# Staphylococcus aureus Putative formate dehydrogenase SAUSA300_2258 (SAUSA300_2258)

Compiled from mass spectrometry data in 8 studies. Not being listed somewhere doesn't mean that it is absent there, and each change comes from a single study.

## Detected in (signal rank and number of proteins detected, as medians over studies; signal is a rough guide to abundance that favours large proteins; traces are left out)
cultured cells: #210 of 1300 (8 studies, middle half 140 to 280)

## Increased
cells of Staphylococcus aureus USA300 LAC grown in TSB | 16 h vs 3 h of growth | 2.7× (n=4)
Staphylococcus aureus JE2 (MRSA) cultures grown on agar | growth in milk vs growth on BHI | 3.1× (n=5)
Staphylococcus aureus JE2 (MRSA) cultures grown on agar | growth in milk vs growth on bovine serum | 18× (n=5)

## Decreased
Staphylococcus aureus USA300 LAC wild-type cells grown in TSB | 500 µM 2,2-dipyridyl (6 h) vs untreated | 1200× (n=3)
Staphylococcus aureus USA300 Lac (JE2) cells | 6 µM L15 (5 h) vs DMSO | 9.1× (n=4)
secreted proteins from Staphylococcus aureus USA300 LAC cultures grown in TSB | 16 h vs 3 h of growth | 2.3× (n=4)
Staphylococcus aureus JE2 (MRSA) cultures grown on agar | growth on bovine serum vs growth on BHI | 4.5× (n=5)